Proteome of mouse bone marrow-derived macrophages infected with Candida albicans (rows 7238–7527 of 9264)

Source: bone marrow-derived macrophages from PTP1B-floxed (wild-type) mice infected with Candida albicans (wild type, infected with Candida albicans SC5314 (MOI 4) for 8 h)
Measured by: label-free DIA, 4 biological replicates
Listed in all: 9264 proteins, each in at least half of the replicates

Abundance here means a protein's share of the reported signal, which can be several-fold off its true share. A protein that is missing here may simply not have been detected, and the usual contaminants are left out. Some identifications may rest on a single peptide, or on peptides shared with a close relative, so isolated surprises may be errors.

Lrmda (Leucine-rich melanocyte differentiation-associated protein) from Mus musculus	2.1 ppm
PMC1 (Calcium-transporting ATPase) from Candida albicans	2.1 ppm
Qtrt1 (Queuine tRNA-ribosyltransferase catalytic subunit 1) from Mus musculus	2.1 ppm
Irf9 (Interferon regulatory factor 9) from Mus musculus	2.1 ppm
NRI2 (Uncharacterized protein) from Candida albicans	2.1 ppm
RPA34 (DNA-directed RNA polymerase I subunit) from Candida albicans	2.1 ppm, seen in 3 of 4
Acy1 (Aminoacylase-1) from Mus musculus	2.1 ppm
Fgd6 (FYVE, RhoGEF and PH domain-containing protein 6) from Mus musculus	2.1 ppm
orf19.8704 (Uncharacterized protein) from Candida albicans	2 ppm
Arhgap5 (Rho GTPase-activating protein 5) from Mus musculus	2 ppm
mt-Co3 (Cytochrome c oxidase subunit 3) from Mus musculus	2 ppm
Ier3ip1 (Immediate early response 3-interacting protein 1) from Mus musculus	2 ppm
ARL3 (Arf family GTPase) from Candida albicans	2 ppm, seen in 3 of 4
Fahd2a (Oxaloacetate tautomerase Fahd2a, mitochondrial) from Mus musculus	2 ppm
Chd6 (Chromodomain-helicase-DNA-binding protein 6) from Mus musculus	2 ppm
APN1 (DNA-(Apurinic or apyrimidinic site) lyase) from Candida albicans	2 ppm
MAK5 (ATP-dependent RNA helicase MAK5) from Candida albicans	2 ppm
Pld1 (Phospholipase D1) from Mus musculus	2 ppm
orf19.9690 (WD_REPEATS_REGION domain-containing protein) from Candida albicans	2 ppm
orf19.8073 (DNA-directed RNA polymerase subunit) from Candida albicans	2 ppm
Uevld (Ubiquitin-conjugating enzyme E2 variant 3) from Mus musculus	2 ppm
Tssc4 (U5 small nuclear ribonucleoprotein TSSC4) from Mus musculus	2 ppm
orf19.7006 (Uncharacterized protein) from Candida albicans	2 ppm
Ric8b (Chaperone Ric-8B) from Mus musculus	2 ppm
Cd274 (Programmed cell death 1 ligand 1) from Mus musculus	2 ppm
Smad4 (Mothers against decapentaplegic homolog 4) from Mus musculus	2 ppm
Wdr45 (WD repeat domain phosphoinositide-interacting protein 4) from Mus musculus	2 ppm
Tfb1m (Dimethyladenosine transferase 1, mitochondrial) from Mus musculus	2 ppm
Hmgn3 (High mobility group nucleosome-binding domain-containing protein 3) from Mus musculus	2 ppm
D17h6s53e (Uncharacterized protein C6orf47 homolog) from Mus musculus	2 ppm
orf19.11212 (Protein phosphatase regulator) from Candida albicans	2 ppm
OCT1 (Mitochondrial intermediate peptidase) from Candida albicans	2 ppm
CEK1 (Extracellular signal-regulated kinase 1) from Candida albicans	2 ppm
SPE2 (S-adenosylmethionine decarboxylase proenzyme) from Candida albicans	2 ppm, seen in 3 of 4
YBL053 (Topoisomerase 1-associated factor 1) from Candida albicans	2 ppm
Acsl6 (Long-chain-fatty-acid--CoA ligase 6) from Mus musculus	2 ppm
Steep1 (STING ER exit protein) from Mus musculus	2 ppm
Incenp (Inner centromere protein) from Mus musculus	2 ppm
Hax1 (HCLS1-associated protein X-1) from Mus musculus	2 ppm
Rab11fip1 (Rab11 family-interacting protein 1) from Mus musculus	2 ppm
orf19.9983 (Phosphatidylinositol 4-kinase) from Candida albicans	2 ppm
orf19.12182 (Protein FYV8) from Candida albicans	2 ppm
Plxdc1 (Plexin domain-containing protein 1) from Mus musculus	2 ppm
IRE1 (non-specific serine/threonine protein kinase) from Candida albicans	2 ppm
HFL2 (Negative cofactor 2 transcription regulator complex subunit) from Candida albicans	2 ppm
orf19.10353 (E1 ubiquitin-activating protein) from Candida albicans	2 ppm
YWP1 (Yeast-form wall Protein 1) from Candida albicans	2 ppm
Ap4e1 (AP-4 complex subunit epsilon-1) from Mus musculus	2 ppm
Myo10 (Unconventional myosin-X) from Mus musculus	2 ppm
Dnajc19 (Mitochondrial import inner membrane translocase subunit TIM14) from Mus musculus	2 ppm
Nfya (Nuclear transcription factor Y subunit alpha) from Mus musculus	2 ppm
orf19.13820 (ER membrane protein complex subunit 3) from Candida albicans	2 ppm
Lrrc8d (Volume-regulated anion channel subunit LRRC8D) from Mus musculus	2 ppm
Ube2r2 (Ubiquitin-conjugating enzyme E2 R2) from Mus musculus	2 ppm
Slc29a1 (Equilibrative nucleoside transporter 1) from Mus musculus	2 ppm
Mprip (Myosin phosphatase Rho-interacting protein) from Mus musculus	2 ppm
Custos (Protein CUSTOS) from Mus musculus	2 ppm
Higd1a (HIG1 domain family member 1A, mitochondrial) from Mus musculus	2 ppm
Snrnp27 (U4/U6.U5 small nuclear ribonucleoprotein 27 kDa protein) from Mus musculus	2 ppm
orf19.12836 (PUM-HD domain-containing protein) from Candida albicans	2 ppm
orf19.12098 (Cleavage polyadenylation factor subunit) from Candida albicans	2 ppm
RBT7 (ribonuclease T2) from Candida albicans	2 ppm, seen in 2 of 4
Bet1l (BET1-like protein) from Mus musculus	2 ppm
Nadk2 (NAD kinase 2, mitochondrial) from Mus musculus	2 ppm
Slc41a3 (Solute carrier family 41 member 3) from Mus musculus	2 ppm
LTV1 (Ltv1p) from Candida albicans	2 ppm
orf19.14022 (WKF domain-containing protein) from Candida albicans	2 ppm
orf19.10192 (GPI-anchor transamidase subunit) from Candida albicans	2 ppm
Med24 (Mediator of RNA polymerase II transcription subunit 24) from Mus musculus	2 ppm
orf19.789.1 (Signal recognition particle subunit SRP14) from Candida albicans	2 ppm
SEF1 (Transcriptional regulatory protein SEF1) from Candida albicans	2 ppm
Gas2l3 (GAS2-like protein 3) from Mus musculus	2 ppm
Ctdnep1 (CTD nuclear envelope phosphatase 1) from Mus musculus	2 ppm, seen in 3 of 4
Cracdl (Q62010300C02Rik protein) from Mus musculus	2 ppm
Braf (Serine/threonine-protein kinase B-raf) from Mus musculus	1.9 ppm
orf19.11747 (Uncharacterized protein) from Candida albicans	1.9 ppm
Dennd6a (Protein DENND6A) from Mus musculus	1.9 ppm
Rbm34 (RNA-binding protein 34) from Mus musculus	1.9 ppm
RPC11 (DNA-directed RNA polymerase subunit) from Candida albicans	1.9 ppm
orf19.13758 (Hikeshi-like domain-containing protein) from Candida albicans	1.9 ppm
Mbd3 (Methyl-CpG-binding domain protein 3) from Mus musculus	1.9 ppm
Tmem164 (Transmembrane protein 164) from Mus musculus	1.9 ppm
Rps6kc1 (Ribosomal protein S6 kinase delta-1) from Mus musculus	1.9 ppm
Serf2 (Small EDRK-rich factor 2) from Mus musculus	1.9 ppm
Bet1 (BET1 homolog) from Mus musculus	1.9 ppm
HAP5 (Hap5p) from Candida albicans	1.9 ppm
orf19.1984 (Protein kinase domain-containing protein) from Candida albicans	1.9 ppm
PEX1 (Peroxisomal ATPase PEX1) from Candida albicans	1.9 ppm
CHT3 (Chitinase 3) from Candida albicans	1.9 ppm
orf19.7243 (Deoxycytidine monophosphate deaminase) from Candida albicans	1.9 ppm, seen in 3 of 4
Cstf2t (Cleavage stimulation factor subunit 2 tau variant) from Mus musculus	1.9 ppm
Stim2 (Stromal interaction molecule 2) from Mus musculus	1.9 ppm
Lsm5 (U6 snRNA-associated Sm-like protein LSm5) from Mus musculus	1.9 ppm
Cox17 (Cytochrome c oxidase copper chaperone) from Mus musculus	1.9 ppm
orf19.9837 (26S proteasome non-ATPase regulatory subunit 9) from Candida albicans	1.9 ppm
FRP2 (ferric-chelate reductase (NADPH)) from Candida albicans	1.9 ppm, seen in 3 of 4
Pom121 (Nuclear envelope pore membrane protein POM 121) from Mus musculus	1.9 ppm
Asf1b (Histone chaperone ASF1B) from Mus musculus	1.9 ppm
Ubxn7 (UBX domain-containing protein 7) from Mus musculus	1.9 ppm
Katna1 (Katanin p60 ATPase-containing subunit A1) from Mus musculus	1.9 ppm
EPT1 (Bifunctional diacylglycerol cholinephosphotransferase/ethanolaminephosphotransferase) from Candida albicans	1.9 ppm
Rbm4 (RNA-binding protein 4) from Mus musculus	1.9 ppm
Ppif (Peptidyl-prolyl cis-trans isomerase F, mitochondrial) from Mus musculus	1.9 ppm
HEM3 (Porphobilinogen deaminase) from Candida albicans	1.9 ppm
orf19.6990 (Peptidyl-prolyl cis-trans isomerase) from Candida albicans	1.9 ppm
orf19.13801 (3,2-trans-enoyl-CoA isomerase) from Candida albicans	1.9 ppm
Gtf3c5 (General transcription factor 3C polypeptide 5) from Mus musculus	1.9 ppm
Mob1a (MOB kinase activator 1A) from Mus musculus	1.9 ppm, seen in 3 of 4
orf19.14034 (RNA polymerase II subunit A C-terminal domain phosphatase) from Candida albicans	1.9 ppm
Ankib1 (Ankyrin repeat and IBR domain-containing protein 1) from Mus musculus	1.9 ppm
CGI121 (EKC/KEOPS complex subunit CGI121) from Candida albicans	1.9 ppm
Cdc34 (Ubiquitin-conjugating enzyme E2 R1) from Mus musculus	1.9 ppm
GLG2 (glycogenin glucosyltransferase) from Candida albicans	1.9 ppm
SAM50 (SAM complex subunit) from Candida albicans	1.9 ppm
NCR1 (Sphingolipid transporter) from Candida albicans	1.9 ppm
Ncapd3 (Condensin-2 complex subunit D3) from Mus musculus	1.9 ppm
orf19.12596 (Glucose-induced degradation complex subunit) from Candida albicans	1.9 ppm
Hmgcr (3-hydroxy-3-methylglutaryl-coenzyme A reductase) from Mus musculus	1.9 ppm
Riok1 (Serine/threonine-protein kinase RIO1) from Mus musculus	1.9 ppm
SMC1 (Structural maintenance of chromosomes protein) from Candida albicans	1.9 ppm
SRD1 (Srd1p) from Candida albicans	1.9 ppm
Nav1 (Neuron navigator 1) from Mus musculus	1.9 ppm
orf19.11827 (Protein NBA1) from Candida albicans	1.9 ppm
Brat1 (Integrator complex assembly factor BRAT1) from Mus musculus	1.9 ppm
Plac8 (Placenta-specific gene 8 protein) from Mus musculus	1.9 ppm, seen in 3 of 4
POL1 (DNA polymerase) from Candida albicans	1.9 ppm
Gne (Bifunctional UDP-N-acetylglucosamine 2-epimerase/N-acetylmannosamine kinase) from Mus musculus	1.9 ppm
Trmt10c (tRNA methyltransferase 10 homolog C) from Mus musculus	1.9 ppm
Eif1ad (Probable RNA-binding protein EIF1AD) from Mus musculus	1.9 ppm
Maged2 (Q3MAGE domain-containing protein) from Mus musculus	1.9 ppm
orf19.11098 (MINDY deubiquitinase domain-containing protein) from Candida albicans	1.9 ppm
COX16 (Cytochrome c oxidase assembly protein COX16, mitochondrial) from Candida albicans	1.9 ppm
Ckm (Creatine kinase M-type) from Mus musculus	1.9 ppm
Dnaaf10 (Dynein axonemal assembly factor 10) from Mus musculus	1.9 ppm
orf19.10445 (Uncharacterized protein) from Candida albicans	1.9 ppm
Qsox1 (Sulfhydryl oxidase 1) from Mus musculus	1.8 ppm
BUD22 (Bud22p) from Candida albicans	1.8 ppm
Mfn1 (Mitofusin-1) from Mus musculus	1.8 ppm
ECM38 (Ecm38p) from Candida albicans	1.8 ppm
Ctdsp1 (Carboxy-terminal domain RNA polymerase II polypeptide A small phosphatase 1) from Mus musculus	1.8 ppm
Txndc15 (Thioredoxin domain-containing protein 15) from Mus musculus	1.8 ppm
Get1 (Guided entry of tail-anchored proteins factor 1) from Mus musculus	1.8 ppm
orf19.7098 (Transcriptional regulator) from Candida albicans	1.8 ppm
orf19.8321 (C2H2-type domain-containing protein) from Candida albicans	1.8 ppm
Fem1b (Protein fem-1 homolog B) from Mus musculus	1.8 ppm
Pcm1 (Pericentriolar material 1 protein) from Mus musculus	1.8 ppm
Hells (Lymphocyte-specific helicase) from Mus musculus	1.8 ppm
Egln1 (Egl nine homolog 1) from Mus musculus	1.8 ppm
PHHB (4a-hydroxytetrahydrobiopterin dehydratase) from Candida albicans	1.8 ppm
orf19.8988 (Uncharacterized protein) from Candida albicans	1.8 ppm
NOP6 (Nop6p) from Candida albicans	1.8 ppm, seen in 3 of 4
orf19.7437 (Acetyltransferase) from Candida albicans	1.8 ppm
SMF3 (Putative divalent metal ion transporter) from Candida albicans	1.8 ppm
Snx14 (Sorting nexin-14) from Mus musculus	1.8 ppm
Prc1 (Protein regulator of cytokinesis 1) from Mus musculus	1.8 ppm
Mdc1 (Mediator of DNA damage checkpoint protein 1) from Mus musculus	1.8 ppm
orf19.7183 (ER membrane protein complex subunit 4) from Candida albicans	1.8 ppm
Txk (Tyrosine-protein kinase TXK) from Mus musculus	1.8 ppm
Zc3h13 (Zinc finger CCCH domain-containing protein 13) from Mus musculus	1.8 ppm
orf19.13537 (Guanine nucleotide exchange factor) from Candida albicans	1.8 ppm
Slc36a1 (Proton-coupled amino acid transporter 1) from Mus musculus	1.8 ppm
BRO1 (Vacuolar protein-sorting protein BRO1) from Candida albicans	1.8 ppm
orf19.8973 (Cu/Pi carrier) from Candida albicans	1.8 ppm
BUD2 (GTPase activating protein BUD2) from Candida albicans	1.8 ppm
orf19.11835 (Mitochondrial inner membrane i-AAA protease supercomplex subunit MGR3) from Candida albicans	1.8 ppm
orf19.8791 (Uncharacterized protein) from Candida albicans	1.8 ppm
Pars2 (Probable proline--tRNA ligase, mitochondrial) from Mus musculus	1.8 ppm
orf19.8372 (Methyltransferase type 11 domain-containing protein) from Candida albicans	1.8 ppm
SDH1 (Succinate dehydrogenase [ubiquinone] flavoprotein subunit, mitochondrial) from Candida albicans	1.8 ppm, seen in 3 of 4
FAL1 (ATP-dependent RNA helicase FAL1) from Candida albicans	1.8 ppm
orf19.11620 (ABC1 atypical kinase-like domain-containing protein) from Candida albicans	1.8 ppm
orf19.13482 (N-acetylphosphatidylethanolamine-hydrolyzing phospholipase D) from Candida albicans	1.8 ppm
UTP20 (Utp20p) from Candida albicans	1.8 ppm
Frmd4a (FERM domain-containing protein 4A) from Mus musculus	1.8 ppm
YFH1 (ferroxidase) from Candida albicans	1.8 ppm, seen in 2 of 4
Flcn (Folliculin) from Mus musculus	1.8 ppm
GON7 (EKC/KEOPS complex subunit GON7) from Candida albicans	1.8 ppm
Cfap20 (Cilia- and flagella-associated protein 20) from Mus musculus	1.8 ppm
Ephb2/Epha7 (Ephrin type-B receptor 2) from Mus musculus	1.8 ppm
Chrac1 (Chromatin accessibility complex protein 1) from Mus musculus	1.8 ppm
Pecr (Peroxisomal trans-2-enoyl-CoA reductase) from Mus musculus	1.8 ppm
TRI1 (DM2 domain-containing protein) from Candida albicans	1.8 ppm
orf19.13125 (AMP-dependent synthetase/ligase domain-containing protein) from Candida albicans	1.8 ppm
Ptdss2 (Phosphatidylserine synthase 2) from Mus musculus	1.8 ppm
Cep131 (Centrosomal protein of 131 kDa) from Mus musculus	1.8 ppm
GRE2 (Gre2p) from Candida albicans	1.8 ppm
Rapgef5 (Rap guanine nucleotide exchange factor 5) from Mus musculus	1.8 ppm
Slc25a16 (Solute carrier family 25 member 16) from Mus musculus	1.8 ppm
Phactr4 (Phosphatase and actin regulator 4) from Mus musculus	1.8 ppm
Nfkbie (NF-kappa-B inhibitor epsilon) from Mus musculus	1.8 ppm
GET1 (Golgi to ER traffic protein 1) from Candida albicans	1.8 ppm
Ncbp3 (Nuclear cap-binding protein subunit 3) from Mus musculus	1.8 ppm
Cyp27a1 (Sterol 26-hydroxylase, mitochondrial) from Mus musculus	1.8 ppm
PAPA (Poly(A) polymerase PAPa) from Candida albicans	1.8 ppm
orf19.9520 (Uncharacterized protein) from Candida albicans	1.8 ppm
Reep4 (Receptor expression-enhancing protein 4) from Mus musculus	1.8 ppm
orf19.8964 (t-SNARE coiled-coil homology domain-containing protein) from Candida albicans	1.8 ppm
orf19.13567 (Kinesin motor domain-containing protein) from Candida albicans	1.8 ppm, seen in 3 of 4
Irf2bp1 (Interferon regulatory factor 2-binding protein 1) from Mus musculus	1.8 ppm
PXA2 (ATP-binding cassette long-chain fatty acid transporter) from Candida albicans	1.8 ppm
Chd1 (Chromodomain-helicase-DNA-binding protein 1) from Mus musculus	1.8 ppm
orf19.9598 (AB hydrolase-1 domain-containing protein) from Candida albicans	1.8 ppm
Icmt (Protein-S-isoprenylcysteine O-methyltransferase) from Mus musculus	1.8 ppm
Dynlt3 (Dynein light chain Tctex-type 3) from Mus musculus	1.8 ppm
GIT3 (Major glycerophosphoinositol permease GIT3) from Candida albicans	1.8 ppm
orf19.13553 (Sec39 domain-containing protein) from Candida albicans	1.8 ppm, seen in 3 of 4
Etv3 (ETS translocation variant 3) from Mus musculus	1.8 ppm
SMD3 (Small nuclear ribonucleoprotein Sm D3) from Candida albicans	1.8 ppm
PCD1 (8-oxo-dGTP diphosphatase) from Candida albicans	1.8 ppm
NAM2 (leucine--tRNA ligase) from Candida albicans	1.7 ppm
Fdx1 (Adrenodoxin, mitochondrial) from Mus musculus	1.7 ppm, seen in 3 of 4
Cox7a2l (Cytochrome c oxidase subunit 7A2-like, mitochondrial) from Mus musculus	1.7 ppm
Mrpl30 (Large ribosomal subunit protein uL30m) from Mus musculus	1.7 ppm
Uba52 (Ubiquitin-ribosomal protein eL40 fusion protein) from Mus musculus	1.7 ppm
Fggy (FGGY carbohydrate kinase domain-containing protein) from Mus musculus	1.7 ppm
Ggct (Gamma-glutamylcyclotransferase) from Mus musculus	1.7 ppm
JEN2 (Jen2p) from Candida albicans	1.7 ppm
Rhbdf2 (Inactive rhomboid protein 2) from Mus musculus	1.7 ppm
Crbn (Protein cereblon) from Mus musculus	1.7 ppm
Q8WUR0 (Protein C19orf12 homolog) from Mus musculus	1.7 ppm
Mrps14 (Small ribosomal subunit protein uS14m) from Mus musculus	1.7 ppm
Spdl1 (Protein Spindly) from Mus musculus	1.7 ppm
Hint3 (Adenosine 5'-monophosphoramidase HINT3) from Mus musculus	1.7 ppm
orf19.12514 (Uncharacterized protein) from Candida albicans	1.7 ppm
TBF1 (Transcription factor TBF1) from Candida albicans	1.7 ppm
Cd37 (Leukocyte antigen CD37) from Mus musculus	1.7 ppm
orf19.12985 (SNAP receptor) from Candida albicans	1.7 ppm
orf19.5681 (Uncharacterized protein) from Candida albicans	1.7 ppm
ECM39 (Mannosyltransferase) from Candida albicans	1.7 ppm
Ikzf1 (DNA-binding protein Ikaros) from Mus musculus	1.7 ppm
HRT1 (SCF ubiquitin ligase complex subunit) from Candida albicans	1.7 ppm
Ctu1 (Cytoplasmic tRNA 2-thiolation protein 1) from Mus musculus	1.7 ppm
Utp25 (U3 small nucleolar RNA-associated protein 25 homolog) from Mus musculus	1.7 ppm
POL2 (DNA polymerase epsilon catalytic subunit) from Candida albicans	1.7 ppm
Stx17 (Syntaxin-17) from Mus musculus	1.7 ppm
Hcfc2 (Host cell factor 2) from Mus musculus	1.7 ppm
ADI1 (Acireductone dioxygenase) from Candida albicans	1.7 ppm
Rin3 (Ras and Rab interactor 3) from Mus musculus	1.7 ppm
orf19.10835 (Glycogenin glucosyltransferase) from Candida albicans	1.7 ppm, seen in 3 of 4
Ccl6 (C-C motif chemokine 6) from Mus musculus	1.7 ppm
LSM8 (U6 snRNA-associated Sm-like protein LSm8) from Candida albicans	1.7 ppm
Cdkal1 (Threonylcarbamoyladenosine tRNA methylthiotransferase) from Mus musculus	1.7 ppm
APL1 (AP complex subunit beta) from Candida albicans	1.7 ppm
orf19.9223 (Uncharacterized protein) from Candida albicans	1.7 ppm
SMX4 (U6 snRNA-associated Sm-like protein LSm3) from Candida albicans	1.7 ppm
DIM1 (rRNA adenine N(6)-methyltransferase) from Candida albicans	1.7 ppm
TRS33 (Trs33p) from Candida albicans	1.7 ppm
Rps6kb2 (Ribosomal protein S6 kinase beta-2) from Mus musculus	1.7 ppm
orf19.13798 (Putative ubiquitin-protein ligase) from Candida albicans	1.7 ppm
Cd200r4 (Cell surface glycoprotein CD200 receptor 4) from Mus musculus	1.7 ppm
orf19.14120 (Ribosomal RNA-processing protein 1) from Candida albicans	1.7 ppm
orf19.6170 (CAP-Gly domain-containing protein) from Candida albicans	1.7 ppm
Rpap1 (RNA polymerase II-associated protein 1) from Mus musculus	1.7 ppm
Guf1 (Translation factor Guf1, mitochondrial) from Mus musculus	1.7 ppm
Mrpl48 (Large ribosomal subunit protein mL48) from Mus musculus	1.7 ppm
TFG1 (Transcription initiation factor IIF subunit alpha) from Candida albicans	1.7 ppm
Pusl1 (tRNA pseudouridine synthase-like 1) from Mus musculus	1.7 ppm
RMT2 (Arginine N-methyltransferase 2) from Candida albicans	1.7 ppm
orf19.13051 (DNA-directed RNA polymerase III subunit RPC6) from Candida albicans	1.7 ppm
orf19.12298 (BING4 C-terminal domain-containing protein) from Candida albicans	1.7 ppm
Leprot (Leptin receptor gene-related protein) from Mus musculus	1.7 ppm
NPR1 (Serine/threonine protein kinase) from Candida albicans	1.7 ppm
ATG8 (Autophagy-related protein 8) from Candida albicans	1.7 ppm
Abcb8 (Mitochondrial potassium channel ATP-binding subunit) from Mus musculus	1.7 ppm
orf19.10502 (Uncharacterized protein) from Candida albicans	1.7 ppm
GAP1 (Amino-acid permease GAP1) from Candida albicans	1.7 ppm
Rtp4 (Receptor-transporting protein 4) from Mus musculus	1.7 ppm
Fam111a (Serine protease FAM111A) from Mus musculus	1.7 ppm
PIS1 (CDP-diacylglycerol--inositol 3-phosphatidyltransferase) from Candida albicans	1.7 ppm
Elapor1 (Endosome/lysosome-associated apoptosis and autophagy regulator 1) from Mus musculus	1.7 ppm, seen in 2 of 4
Igfbp5 (Insulin-like growth factor-binding protein 5) from Mus musculus	1.7 ppm
MDL2 (Mdl2p) from Candida albicans	1.7 ppm
Dolpp1 (Dolichyldiphosphatase 1) from Mus musculus	1.7 ppm
Prg2 (Bone marrow proteoglycan) from Mus musculus	1.7 ppm
orf19.9184 (DUF155 domain-containing protein) from Candida albicans	1.7 ppm
orf19.12345 (Transcription initiation factor IIE subunit beta) from Candida albicans	1.7 ppm
Dusp12 (Dual specificity protein phosphatase 12) from Mus musculus	1.7 ppm
Mrpl20 (Large ribosomal subunit protein bL20m) from Mus musculus	1.7 ppm
Ttc4 (Tetratricopeptide repeat protein 4) from Mus musculus	1.7 ppm
BIG1 (Protein BIG1) from Candida albicans	1.7 ppm
orf19.909.1 (ATP synthase subunit K, mitochondrial) from Candida albicans	1.7 ppm
Mrpl53 (Large ribosomal subunit protein mL53) from Mus musculus	1.7 ppm
orf19.12003 (DUF788-domain-containing protein) from Candida albicans	1.7 ppm
orf19.2650.1 (37S ribosomal protein mrp10, mitochondrial) from Candida albicans	1.7 ppm
orf19.12685 (Acyl-CoA thioesterase II) from Candida albicans	1.6 ppm
Atg9a (Autophagy-related protein 9A) from Mus musculus	1.6 ppm
orf19.9420 (Ribosome quality control complex subunit 1) from Candida albicans	1.6 ppm
Mrps33 (Small ribosomal subunit protein mS33) from Mus musculus	1.6 ppm
orf19.13871 (Aldehyde dehydrogenase domain-containing protein) from Candida albicans	1.6 ppm
RER2 (Alkyl transferase) from Candida albicans	1.6 ppm